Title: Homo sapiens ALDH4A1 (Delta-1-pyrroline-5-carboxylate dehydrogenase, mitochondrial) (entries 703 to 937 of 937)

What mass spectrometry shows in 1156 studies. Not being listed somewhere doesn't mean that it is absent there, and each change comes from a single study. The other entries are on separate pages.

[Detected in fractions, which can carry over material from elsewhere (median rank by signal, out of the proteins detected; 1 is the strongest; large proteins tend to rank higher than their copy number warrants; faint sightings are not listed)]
- induced pluripotent stem cells, mitochondria-enriched membranes — no. 560 of 3300 (1 study)
- iPSC-derived cortical neurons, insoluble fraction — no. 560 of 3200 (1 study)
- MCF7 cells, membrane and organelle fraction — no. 420 of 1800 (1 study)
- metastatic melanoma tissue, extracellular vesicles — no. 770 of 6000 (1 study)
- Huh7 cells, cytoplasm — no. 760 of 5700 (1 study)
- MIA PaCa-2 cells, soluble fraction — no. 480 of 2000 (1 study)
- U2OS cells, mitochondria — no. 510 of 2100 (1 study)
- glioblastoma cells, mitochondria-associated membranes — no. 970 of 7500 (1 study)
- hippocampus, lysis buffer extract — no. 800 of 4300 (1 study)
- HEK293 cells, mitochondria — no. 670 of 3100 (6 studies, 320 to 1000)
- K562 cells, mitochondria — no. 710 of 3100 (1 study)
- blood plasma, depleted of abundant proteins — no. 790 of 3500 (2 studies, 200 to 1400)
- U2OS cells, mitochondrial membranes — no. 830 of 3600 (1 study)
- HEK293T cells, mitochondria — no. 780 of 2700 (1 study)
- SH-SY5Y cells, mitochondria — no. 840 of 3000 (1 study)
- HAP1 cells, mitochondria — no. 820 of 2700 (1 study)
- HEK293F cells, cytoplasm — no. 1200 of 5700 (1 study)
- kidney organoids, cellular fraction — no. 1000 of 4100 (1 study)
- IMR-90 cells, soluble fraction — no. 1400 of 7100 (1 study)
- MDA-MB-231 cells, membranes — no. 1100 of 4300 (1 study)
- engineered vascular tissue, ECM-enriched extract (guanidine) — no. 1500 of 7800 (1 study)
- retina, RIPA buffer extract — no. 1300 of 4600 (1 study)
- HEK293 cells, soluble fraction — no. 1300 of 4300 (1 study)
- engineered vascular tissue, soluble extract — no. 1800 of 8100 (1 study)
- foreskin fibroblasts, cytoplasm — no. 1600 of 5900 (1 study)
- K562 cells, NP-40-soluble fraction — no. 1600 of 5400 (1 study)

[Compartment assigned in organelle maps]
- mitochondrion — U2OS cells, NCI-H727 cells, Flp-In 293 cells, MRC-5 cells, fibroblasts, HFFF2 cells, liver, HEK293 cells, SGBS adipocytes, THP-1 cells, iNeurons, iPSC-CMs, A549 cells

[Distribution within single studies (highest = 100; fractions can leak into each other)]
- biliary tract cancer cell lines 100, prostate cancer cell lines 96, bone cancer cell lines 81, liver cancer cell lines 69, down to autonomic ganglia cancer cell lines 23
- SK-BR-3 cells 100, MCF7 cells 53, HCC70 cells 52, LCC2 cells 42, down to BT-549 cells 27
- HCC1419 cells 100, T47D cells 61, BT-20 cells 37, MCF7 cells 36, down to CAL-51 cells 20
- MDA-MB-453 cells 100, SUM185PE cells 42, HCC2157 cells 26, MDA-MB-468 cells 20, down to MDA-MB-231 cells 13
- hepatocytes 100, Kupffer cells 13, hepatic stellate cells 2, liver sinusoidal endothelial cells 1
- HT-29 cells 100, induced pluripotent stem cells 89, RKO cells 40
- embryoid bodies 100, foreskin fibroblasts 53, embryonic stem cells 44
- SET-2 cells 100, UT-7 cells 46, OCI-AML2 cells 45, MM1 cells 44, down to THP-1 cells 7
- SK-MEL-1 cells 100, G-361 cells 53, SH-4 cells 50, SK-MEL-3 cells 49, down to A375 cells 29
- NALM-6 cells 100, Kasumi-10 cells 89, COG-LL-355h cells 79, LC4-1 cells 76, down to TANOUE cells 15
- KYSE-270 cells 100, TT cells 63, SU.86.86 cells 36, COR-L24 cells 22
- adipocytes 100, white adipose tissue 67, stromal vascular fraction 33
- U2OS cells 100, RPE1 cells 76, HCT116 cells 51, HEK293T cells 50
- HepG2 cells 100, Hep3B cells 50, PLC/PRF/5 cells 23, HuH-1 cells 22, down to SNU-387 cells 5
- NCI-H2030 cells 100, MCF7 cells 50, K562 cells 38, NCI-H1975 cells 28, down to BLM cells 7
- HPAC cells 100, PANC-1 cells 71, MIA PaCa-2 cells 67, SW1990 cells 46, down to Panc 10.05 cells 11
- HepG2 cells 100, Hep3B cells 51, PLC/PRF/5 cells 23, HuH-1 cells 22, down to SNU-387 cells 5
- GIN31 cells 100, astrocytes 60, GIN28 cells 31, GIN8 cells 16
- GIN31 cells membranes 100, astrocytes membranes 86, GIN28 cells membranes 35, GIN8 cells membranes 19
- KURAMOCHI cells 100, CaOV3 cells 82, SK-OV-3 cells 81, IGROV1 cells 73, down to NIH:OVCAR-3 cells 11
- fractions of neural stem cells: cytosol 100, whole 84, nucleus 19
- MOLM-16 cells 100, K562 cells 29, NOMO-1 cells 23
- fractions of MDA-MB-231 cells: motile vesicles 100, blebbisomes 54, large extracellular vesicles 28, small extracellular vesicles 18

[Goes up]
- 6 Gy irradiation (48 h) vs untreated, in PBRM1 knockout cells [human 1BR3-hTERT immortalized fibroblasts]: 1.7x (n=2)
- ITM2B knockdown vs control [migrasomes purified from human 786-O renal carcinoma cells]: 1.7x (n=3)
- thalidomide-degrader-resistant vs parental [human A1847 ovarian cancer cells]: 2x (n=4)
- gefitinib (48 h) vs untreated, both with control siRNA [human A431 epidermoid carcinoma cells]: 1.3x (n=3)
- RTCB knockout vs non-targeting control, both pre-treated with interferon alpha [human A549 lung adenocarcinoma cells pre-treated with interferon alpha]: 1.6x (n=4)
- day 13 vs day 7 of culture, cells from healthy lungs [primary human alveolar type 2 epithelial cells cultured in decellularized human lung slices (newly synthesized proteins)]: 3.2x (n=5)
- osteogenic induction for 14 days vs growth medium (day 0), mock control cells [human ASC/TERT1 adipose-derived mesenchymal stem cells carrying an empty vector]: 2.8x (n=3)
- osteogenic induction for 14 days vs growth medium (day 0), control shRNA cells [human ASC/TERT1 adipose-derived mesenchymal stem cells carrying a control shRNA vector]: 3.3x (n=3)
- EBV infection (7 days) vs uninfected [primary B cells isolated from human peripheral blood and cultured]: 1.4x (n=3)
- EBV infection (28 days) vs uninfected [primary B cells isolated from human peripheral blood and cultured]: 1.6x (n=3)
- adipogenic differentiation (14 days) vs undifferentiated [human bone marrow-derived mesenchymal stromal cells expanded in culture]: 2.9x (n=5)
- 100 µM paraquat (24 h) vs untreated [primary human brain microvascular endothelial cells expanded in culture]: 1.8x (n=3)
- colon tumour vs non-tumour mucosa [extracellular vesicles isolated from the interstitium of human colon tissue]: 1.8x (n=10)
- colorectal cancer vs adenoma [colorectal carcinoma tissue vs colorectal adenoma tissue]: 1.5x (n=30)
- neurons vs neural progenitor cells [cortical neurons differentiated from human induced pluripotent stem cells vs neural progenitor cells differentiated from human induced pluripotent stem cells]: 1.8x (n=6)
- Torin vs DMSO [cultured human cells (FamB set)]: 1.3x (n=4)
- 14 days of differentiation (PBS) vs undifferentiated [human neural stem cells differentiated in culture for 14 days vs human neural stem cells in culture]: 1.8x (n=3)
- 30 days of differentiation vs undifferentiated stem cells [human neocortex-derived neuroepithelial stem cell cultures]: 3.3x (n=3)
- 60 days of differentiation vs undifferentiated stem cells [human neocortex-derived neuroepithelial stem cell cultures]: 4.8x (n=3)
- 90 days of differentiation vs undifferentiated stem cells [human neocortex-derived neuroepithelial stem cell cultures]: 4.7x (n=3)
- 120 days of differentiation vs undifferentiated stem cells [human neocortex-derived neuroepithelial stem cell cultures]: 6.4x (n=2)
- rosiglitazone vs solvent control [adipocytes differentiated in culture from stromal vascular fraction cells of human subcutaneous adipose tissue]: 7.8x (n=7)
- embryoid body differentiation vs undifferentiated stem cells [embryoid bodies differentiated from human HS980 embryonic stem cells vs human HS980 embryonic stem cells]: 2.2x (n=3)
- STIL vs FOXJ1-negative epithelium [laser-microdissected epithelial cells from human fallopian tube lesions and high-grade serous carcinoma]: 1.9x (n=8)
- p53 signature vs FOXJ1-negative epithelium [laser-microdissected epithelial cells from human fallopian tube lesions and high-grade serous carcinoma]: 1.7x (n=5)
- YRDC knockdown vs control knockdown, both in high threonine medium [human GSC456 glioblastoma stem cells]: 1.6x (n=4)
- gefitinib-resistant HCC827/GR vs parental HCC827 [human HCC827 lung adenocarcinoma cells]: 2.6x (n=3)
- E326K GCase overexpression vs empty vector [human Flp-In T-REx HEK293 cells inducibly expressing V5-FLAG-tagged GCase or empty vector]: 1.3x (n=2)
- chronic heat stress 39 °C for 4 days vs 37 °C, wild type [human HEK293T cells]: 2x (n=3)
- chronic heat stress 39 °C for 4 days vs 37 °C, Hsp90α knockout [human HEK293T cells]: 1.9x (n=3)
- chronic heat stress 39 °C for 4 days vs 37 °C, Hsp90β knockout [human HEK293T cells]: 2x (n=3)
- cPDS vs untreated [human HEK293T cells]: 1.5x (n=5)
- day 12 of HC3X differentiation vs day 0 undifferentiated [human induced pluripotent stem cells undergoing hepatogenic differentiation]: 5.1x (n=4)
- narciclasine (24 h) vs DMSO [human HMC3 microglial cells]: 1.6x (n=3)
- Torin2 (24 h) vs DMSO [human HMC3 microglial cells]: 1.7x (n=3)
- ionizing radiation-induced senescence vs proliferating cells [human hTERT RPE-1 retinal pigment epithelial cells]: 1.7x (n=4)
- replicative senescent vs proliferative [NP-40-insoluble fraction of human IMR90 lung fibroblasts]: 1.7x (n=4)
- replicative senescent vs proliferative, both ATP-supplemented [NP-40-insoluble fraction of human IMR90 lung fibroblasts]: 1.6x (n=4)
- serum starvation (0.01% FBS, 1 day) vs complete medium [proliferative early-passage human IMR90 lung fibroblasts]: 2x (n=3)
- Ngn2-induced neurons (18 days) vs hiPSCs [human hiPSC-derived Ngn2-induced neurons vs human hiPSCs]: 1.9x (n=2)
- differentiation time point 10 vs time point 1 [human iPSC-derived NGN2-induced glutamatergic neurons]: 2.6x (n=2)
- day 2 vs day 0 of neuronal differentiation [H9 human embryonic stem cells differentiating into induced neurons by NGN2 induction]: 1.9x (n=2)
- day 4 vs day 0 of neuronal differentiation [H9 human embryonic stem cells differentiating into induced neurons by NGN2 induction]: 2.5x (n=2)
- day 6 vs day 0 of neuronal differentiation [H9 human embryonic stem cells differentiating into induced neurons by NGN2 induction]: 2.4x (n=2)
- day 8 vs day 0 of neuronal differentiation [H9 human embryonic stem cells differentiating into induced neurons by NGN2 induction]: 2.7x (n=2); this study has 2 more such comparisons
- day 40 neurons vs undifferentiated iPSCs [human iPSC-derived NGN2-induced glial-free excitatory neurons (igNeurons) differentiated from iPSCs]: 1.7x (n=3)
- day 7 of neuronal induction vs undifferentiated iPSCs [human iPSC-derived cells carrying doxycycline-inducible NGN2, cultured feeder-free]: 2.7x (n=3)
- day 14 of neuronal induction vs undifferentiated iPSCs [human iPSC-derived cells carrying doxycycline-inducible NGN2, cultured feeder-free]: 2.9x (n=3)
- day 60 vs day 5 of maturation, wild type [human iPSC-derived cardiomyocytes]: 9.6x (n=3)
- day 60 vs day 5 of maturation, cTnC D65A mutant [human iPSC-derived cardiomyocytes]: 7.3x (n=3)
- day 17 of differentiation vs day 0 [human induced pluripotent stem cells differentiated into keratinocytes in culture]: 2x (n=5)
- day 3 of neuronal differentiation vs undifferentiated iPSCs [human KOLF2.1J iPSCs differentiated into neurons in culture]: 1.6x (n=5)
- day 7 of neuronal differentiation vs undifferentiated iPSCs [human KOLF2.1J iPSCs differentiated into neurons in culture]: 2.4x (n=5)
- day 10 of neuronal differentiation vs undifferentiated iPSCs [human KOLF2.1J iPSCs differentiated into neurons in culture]: 3.1x (n=5)
- day 14 of neuronal differentiation vs undifferentiated iPSCs [human KOLF2.1J iPSCs differentiated into neurons in culture]: 2.9x (n=5); this study has 2 more such comparisons
- day 5 vs day 0 of doxycycline-induced NGN3 differentiation [human NGN3-inducible iPSC-derived neurons (NGN3m line) differentiated in culture]: 2.9x (n=3)
- day 5 vs day 3 of doxycycline-induced NGN3 differentiation [human NGN3-inducible iPSC-derived neurons (NGN3m line) differentiated in culture]: 1.8x (n=3)
- PMA vs untreated, in SNORD91A-inactivated cells [human K562 cells with SNORD91A gene inactivated]: 1.6x (n=4)
- differentiation day 1 (24 h) vs proliferating myoblasts (day -1) [immortalized human KM155C25 skeletal muscle satellite cells]: 1.4x (n=3)
- differentiation day 2 (48 h) vs proliferating myoblasts (day -1) [immortalized human KM155C25 skeletal muscle satellite cells]: 1.7x (n=3)
- differentiation day 3 (72 h) vs proliferating myoblasts (day -1) [immortalized human KM155C25 skeletal muscle satellite cells]: 1.8x (n=3)
- differentiation day 4 (96 h) vs proliferating myoblasts (day -1) [immortalized human KM155C25 skeletal muscle satellite cells]: 2x (n=3)
- hepatocellular carcinoma vs intrahepatic cholangiocarcinoma on normal liver [fresh-frozen tumour tissue from patients with liver or bile duct cancers]: 4.7x (n=6)
- 10 nM R1881 vs ethanol vehicle [human LNCaP cells grown in charcoal-stripped serum medium]: 2.8x (n=3)
- compound T (48 h) vs DMSO [human LNCaP cells]: 1.6x (n=3)
- day 15 of differentiation vs day 0, wild type [human LUHMES cells differentiated towards neurons in culture]: 3.2x (n=3)
- co-culture with neural progenitor cells vs spheroids alone [human MCF-7 breast cancer cells FACS-sorted from 3D spheroids]: 1.7x (n=4)
- STARD7 shRNA knockdown vs control shRNA [human MCF7 breast cancer cells]: 1.9x (n=3)
- long-term estrogen-deprived (LTED) vs parental, both serum-starved and unstimulated [human MCF7 breast cancer cells]: 2.2x (n=3)
- long-term estrogen-deprived (LTED) cells in their own estrogen-free medium vs parental cells in normal medium [human MCF7 breast cancer cells]: 2.4x (n=3)
- long-term estrogen deprivation vs parental regular medium [human MCF7 breast cancer cells]: 2.9x (n=3)
- palbociclib (7 days) vs DMSO, in serum-containing medium [human MDA-MB-231 breast cancer cells]: 1.7x (n=2)
- palbociclib (7 days) vs DMSO, serum-free medium for the last 24 h [human MDA-MB-231 breast cancer cells]: 1.6x (n=3)
- radioresistant vs parental (radiosensitive) [human MDA-MB-231 triple-negative breast cancer cells]: 2.5x (n=3)
- day 10 vs day 1 of differentiation, without IGF1 [primary human myotubes differentiated in culture from skeletal muscle myoblasts in serum-free medium]: 1.9x (n=4)
- day 10 vs day 1 of differentiation, with IGF1 [primary human myotubes differentiated in culture from skeletal muscle myoblasts in serum-free medium]: 2.3x (n=4)
- ALKAL2 with lorlatinib vs ALKAL2 alone, 24 h [human NB1 neuroblastoma cells]: 1.4x (n=2)
- EZH2 inhibitor vs DMSO [human OCI-Ly18 diffuse large B cell lymphoma cells]: 2.8x (n=4)
- DOT1L inhibitor plus EZH2 inhibitor vs DMSO [human OCI-Ly18 diffuse large B cell lymphoma cells]: 6x (n=4)
- EZH2 inhibitor vs DMSO [human OCI-Ly7 diffuse large B cell lymphoma cells]: 1.5x (n=4)
- doxycycline-induced CDS2 knockout vs DMSO vehicle [human OMM2.5 uveal melanoma cells expressing Cas9 with a doxycycline-inducible CDS2 sgRNA]: 1.3x (n=3)
- alcohol use disorder vs control [post-mortem lateral orbitofrontal cortex of adult humans]: 1.3x (n=14)
- RMC-7977 (168 h) vs DMSO [human PANC-1 pancreatic cancer cells]: 2.6x (n=3)
- sotorasib (3 days) vs DMSO [human pancreatic ductal adenocarcinoma cells]: 1.6x (n=3)
- sotorasib (5 days) vs DMSO [human pancreatic ductal adenocarcinoma cells]: 1.6x (n=3)
- 500 nM brequinar (7 days) vs DMSO [human PaTu-8902 pancreatic cancer cells]: 2.1x (n=3)
- 5 uM brequinar (7 days) vs DMSO [human PaTu-8902 pancreatic cancer cells]: 2.4x (n=3)
- 5 uM brequinar (24 h) vs DMSO [human PaTu-8988T pancreatic cancer cells]: 1.4x (n=3)
- compound T (48 h) vs DMSO [human PC3 cells]: 1.6x (n=3)
- day 3 vs day 0 of neuronal induction, 2D culture [human ReNcell neural stem cells differentiated into neurons]: 2.2x (n=2)
- day 8 vs day 0 of neuronal induction, 2D culture [human ReNcell neural stem cells differentiated into neurons]: 3.8x (n=2)
- day 18 vs day 0 of neuronal induction, 2D culture [human ReNcell neural stem cells differentiated into neurons]: 5x (n=2)
- day 3 vs day 0 of neuronal induction, 3D culture [human ReNcell neural stem cells differentiated into neurons]: 1.9x (n=2); this study has 2 more such comparisons
- HFrEF without right ventricular dysfunction vs non-failing donor hearts [right ventricular myocardium of human hearts]: 1.6x (n=10)
- FT671 vs DMSO, undifferentiated [human SH-SY5Y neuroblastoma cells]: 1.8x (n=3)
- retinoic acid in 10% FBS for 6 days vs undifferentiated [human SH-SY5Y neuroblastoma cells]: 1.6x (n=3)
- differentiation for 10 days vs undifferentiated, wild type [human SH-SY5Y neuroblastoma cells]: 5.7x (n=3)
- oxaliplatin vs untreated, both with OGT knockdown [human SW620 colorectal cancer cells]: 4.5x (n=3)
- early-onset Alzheimer's disease vs age-matched cognitively unimpaired younger controls [post-mortem middle temporal lobe grey matter from human donors]: 1.6x (n=11)
- MVA infection (12 h) vs mock-infected (12 h) [PMA-differentiated human THP-1 macrophages]: 1.4x (n=2)
- MVA infection with cytosine arabinoside (12 h) vs mock-infected (12 h) [PMA-differentiated human THP-1 macrophages]: 1.3x (n=2)
- PMA-differentiated M0 macrophages vs undifferentiated THP-1 monocytes [PMA-differentiated human THP-1 macrophages vs human THP-1 cells]: 1.6x (n=3)
- 2% DMSO vs N2B27 medium without DMSO [human naive pluripotent stem cells differentiated in 2D culture toward trophectoderm]: 1.5x

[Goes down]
- PeS-9 (4 µM, 48 h) vs DMSO vehicle [human 22Rv1 prostate cancer cells]: 1.9x (n=3)
- hESC-macrophage engraftment vs no macrophages, day 3 [engineered cardiac microtissues from human embryonic stem cell-derived cardiomyocytes and fibroblasts]: 2x (n=7)
- day 43 vs day 0 of differentiation [human cerebral organoids derived from stem cells]: 1.4x (n=4)
- day 70 vs day 0 of differentiation [human cerebral organoids derived from stem cells]: 1.5x (n=4)
- day 120 vs day 0 of differentiation [human cerebral organoids derived from stem cells]: 1.5x (n=4)
- cortical organoids (IDMA medium) vs undifferentiated iPSCs [10-week cortical organoids differentiated from human induced pluripotent stem cells vs human induced pluripotent stem cells (UCLiOO017-A-1 line)]: 1.7x (n=3)
- Barrett's esophagus vs normal esophagus [esophageal biopsies from humans]: 3x (n=5)
- HNF4A DNA-binding domain deletion vs wild type, at day 9 [hepatic progenitor cells (day 9 of differentiation) derived from human embryonic stem cells]: 3.6x (n=4)
- HNF4A SUMO consensus motif mutant (K365R, D367A) vs wild type, at day 9 [hepatic progenitor cells (day 9 of differentiation) derived from human embryonic stem cells]: 3.1x (n=4)
- HNF4A DNA-binding domain deletion vs wild type, at day 16 [immature hepatocytes (day 16 of differentiation) derived from human embryonic stem cells]: 1.8x (n=4)
- 50 µM mitragynine (24 h) vs DMSO vehicle [human HT-29 colorectal adenocarcinoma cells]: 1.5x (n=5)
- passage 0 vs day 17 of differentiation [human induced pluripotent stem cells differentiated into keratinocytes in culture]: 2.2x (n=5)
- day 4 of differentiation vs day 0 iPSCs [human Ff-I01 iPSCs differentiated into hepatocyte-like cells in 2D culture]: 2.6x (n=2)
- day 7 of differentiation vs day 0 iPSCs [human Ff-I01 iPSCs differentiated into hepatocyte-like cells in 2D culture]: 2.4x (n=3)
- day 9 of differentiation vs day 0 iPSCs [human Ff-I01 iPSCs differentiated into hepatocyte-like cells in 2D culture]: 2.6x (n=3)
- day 11 of differentiation vs day 0 iPSCs [human Ff-I01 iPSCs differentiated into hepatocyte-like cells in 2D culture]: 2.6x (n=3); this study has 2 more such comparisons
- chronic BRAF-inhibitor resistant vs parental, both DMSO-treated [human K029A melanoma cells]: 2.3x (n=3)
- chromophobe renal cell carcinoma tumour vs adjacent healthy kidney tissue [adjacent non-tumour kidney tissue from patients with chromophobe renal cell carcinoma]: 72x (n=10)
- diabetic kidney disease vs non-diseased kidney [formalin-fixed paraffin-embedded kidney explant tissue from humans]: 1.8x (n=5)
- day 34 vs day 22 of differentiation [kidney organoids differentiated from human induced pluripotent stem cells]: 1.5x (n=3)
- hepatocellular carcinoma tumor vs adjacent non-tumor tissue [liver tissue from patients with hepatocellular carcinoma]: 2.9x (n=124)
- hepatocellular carcinoma tumor vs matched adjacent non-tumor tissue [liver tissue of hepatocellular carcinoma patients]: 2.2x (n=8)
- lymphocyte-rich hepatocellular carcinoma vs adjacent normal tissue [formalin-fixed paraffin-embedded liver tissue from patients with hepatocellular carcinoma]: 2.3x (n=13)
- severe alcohol-related hepatitis vs healthy liver [RIPA-soluble protein fraction of human liver tissue]: 1.8x (n=11)
- severe alcohol-related hepatitis vs healthy liver [RIPA-insoluble protein fraction of human liver tissue]: 1.6x (n=11)
- M1 macrophages vs monocytes [monocyte-derived myeloid cells from healthy human blood donors vs monocytes from healthy human blood donors]: 1.9x (n=3)
- M2 macrophages vs monocytes [monocyte-derived myeloid cells from healthy human blood donors vs monocytes from healthy human blood donors]: 1.9x (n=3)
- FGF2 (24 h) vs control [human MCF-7 breast cancer cells]: 1.5x (n=3)
- wild-type CXCR4 overexpression vs control [human MDA-MB-231 breast cancer cells]: 5.2x (n=3)
- neural progenitor cells vs pluripotent stem cells [neural progenitor cells differentiated from human induced pluripotent stem cells vs human induced pluripotent stem cells]: 2.2x (n=6)
- pancreatic ductal adenocarcinoma vs normal [formalin-fixed paraffin-embedded pancreas tissue from people]: 1.8x (n=9)
- sotorasib plus JWJ-01-306 vs sotorasib alone (5 days) [human pancreatic ductal adenocarcinoma cells]: 1.6x (n=3)
- signet ring carcinoma cells vs non-cancerous epithelial cells [laser-microdissected cells from formalin-fixed prostate tissue of a patient with signet ring cell carcinoma]: 3x (n=3)
- 48 h after enzymatic dissociation vs undissociated monolayer [human induced pluripotent stem cell-derived retinal pigment epithelium monolayers]: 1.5x (n=3)
- lapatinib plus human serum vs lapatinib alone [human SK-BR-3 breast cancer cells]: 1.6x (n=2)
- MPP8 knockout vs non-targeting control [human SK-N-BE2 neuroblastoma cells expressing Cas9]: 1.5x (n=3)
- periprosthetic joint infection vs non-infectious arthroplasty failure [sonicate fluid from arthroplasty components removed at revision surgery from people]: 2x (n=24)
- 32 °C vs 37 °C in non-silencing control cells [human U-2 OS osteosarcoma cells]: 1.8x (n=4)
- 32 °C vs 37 °C in CPSF6 knockdown cells [human U-2 OS osteosarcoma cells]: 2x (n=4)
- reconditioning with whole blood vs decellularized [tissue-engineered human veins]: 1.4x (n=15)

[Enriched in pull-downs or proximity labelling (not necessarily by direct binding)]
- MTS-APEX2 labelling pull-down vs negative control [streptavidin pull-downs of biotin-labelled proteins from human HEK293 cells expressing mitochondrial matrix-targeted APEX2]: 9.1x (n=3)
- anti-SSBP1 antibody vs control IgG [antibody-guided proximity-labeling pull-downs from human HEK293T cells]: quantified only in SSBP1 antibody (n=3)
- anti-TOMM20 antibody vs control IgG [antibody-guided proximity-labeling pull-downs from human HEK293T cells]: 7.9x (n=3)
- EV RNA-tagged pull-down vs control, 1 h co-incubation [RNA-binding protein pull-downs from human Jurkat T cells co-incubated with EVs from RBE cells]: 3.1x (n=3)
- EV RNA-tagged pull-down vs control, 3 h co-incubation [RNA-binding protein pull-downs from human Jurkat T cells co-incubated with EVs from RBE cells]: 3.3x (n=3)
- MFN2 pull-down vs IgG control pull-down, in wild-type cells [anti-MFN2 immunoprecipitations from human MShef11 embryonic stem cells vs anti-IgG control immunoprecipitations from human MShef11 embryonic stem cells]: quantified only in WT MFN2 IP (n=3)

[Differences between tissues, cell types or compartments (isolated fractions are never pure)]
- late vs early endosomes, infected without amphotericin B [Homo sapiens A549 cells]: 1.8x higher (n=3)
- primary adipocytes vs stromal vascular fraction [Homo sapiens]: 2.8x higher (n=7)
- blood outgrowth endothelial cells vs umbilical vein endothelial cells, both untreated [Homo sapiens]: 1.9x higher (n=3)
- density fraction 4 (endo-lysosomal-enriched EVs) vs fraction 1 (plasma membrane-enriched EVs) [extracellular vesicles isolated by density gradient from postmortem brain tissue of individuals with Alzheimer's disease]: 2.4x lower (n=8)
- membrane/organelle fraction vs cytosol, resting cells [Homo sapiens CD4+ T cells]: 4.5x higher (n=3)
- isolated cerebral vessels vs bulk cortical tissue [cortical brain tissue of healthy adult humans]: 3.6x lower (n=4)
- cultured fibroblasts vs cultured keratinocytes [Homo sapiens]: 9.7x lower (n=5)
- epithelium overlying fibroblastic foci vs IPF alveoli [laser-capture microdissected formalin-fixed lung tissue from humans]: 2.1x higher (n=11)
- FOXJ1-positive vs FOXJ1-negative epithelium [laser-microdissected epithelial cells from human fallopian tube lesions and high-grade serous carcinoma]: 1.8x lower (n=25)
- nuclear vs cytoplasmic fraction, mock-infected [Homo sapiens foreskin fibroblasts]: 6.3x lower (n=3)
- immortalized HCMEC/D3 cells vs primary HBMVEC [Homo sapiens]: 1.6x lower (n=3)
- hepatic stellate cells vs hepatocytes [Homo sapiens]: 47x lower (n=3)
- HepG2 cells vs PH5CH hepatocytes [Homo sapiens]: 13x higher (n=3)
- Huh-7 Lunet hepatoma cells vs HEK293 cells [Homo sapiens]: quantified only in Huh-7 Lunet (n=4)
- KURAMOCHI vs OVSAHO cells [Homo sapiens]: 1.9x higher (n=6)
- KURAMOCHI vs NIHOVCAR3 cells [Homo sapiens]: 9x higher (n=6)
- CD44-negative GLAST-negative oligodendrocyte-like cells vs CD44-positive GLAST-positive astrocyte-like cells [sorted cells of the IDH1-mutant astrocytoma-derived line LGG275 after growth factor withdrawal]: 1.8x lower (n=3)
- liver sinusoidal endothelial cells vs hepatocytes [Homo sapiens]: 180x lower (n=3)
- MCF-7 vs HEK293 cells [Homo sapiens]: 2.6x higher (n=3)
- MoVes vs small EVs [extracellular vesicles from human MDA-MB-231 breast cancer cells]: 5.7x higher (n=3)
- monocytes vs CD8+ T cells [Homo sapiens]: quantified only in Monocytes (n=4)
- nucleus vs whole cell input [human neural stem cells]: 4.3x lower (n=4)
- nucleus vs cytosol [human neural stem cells]: 5.1x lower (n=4)
- PC3 vs 22RV1 cells, both vehicle controls in full medium [Homo sapiens]: 1.8x lower (n=2)
- RKO cells vs iPSCs [Homo sapiens]: 2.3x lower (n=3)
- SCC-25 cells vs HSC-6 cells [Homo sapiens]: 4.4x higher (n=3)
- type II vs type I fibers, before training [Homo sapiens skeletal muscle]: 1.6x lower (n=12)
- type II vs type I fibers, before training [Homo sapiens skeletal muscle]: 1.7x lower (n=12)
- subacromial bursa vs supraspinatus tendon [Homo sapiens]: 1.7x higher (n=7)
- visceral vs subcutaneous adipose tissue [Homo sapiens]: 1.6x higher (n=32)
- whole adipose tissue vs stromal vascular fraction [Homo sapiens]: 2.1x higher (n=7)

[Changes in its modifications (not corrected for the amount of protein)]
- K402 acetylation (P30038): HDAC3 knockout with catalytically inactive HDAC3 vs wild type [human HAP1 cells]: 1.6x lower (n=3)
- K93 acetylation (P30038): HDAC3 knockout with catalytically inactive HDAC3 vs wild type [human HAP1 cells]: 1.4x lower (n=3)
- S44 phosphorylation (P30038): MRTX1257 (24 h) vs DMSO [human MIA PaCa-2 pancreatic cancer cells]: 1.3x higher (n=4)
- S44 phosphorylation (P30038): 4 days vs 0 min of differentiation [human pluripotent stem cells differentiating into cerebral organoids]: 1.4x lower (n=4)
- S44 phosphorylation (P30038): 8 days vs 0 min of differentiation [human pluripotent stem cells differentiating into cerebral organoids]: 1.5x lower (n=4)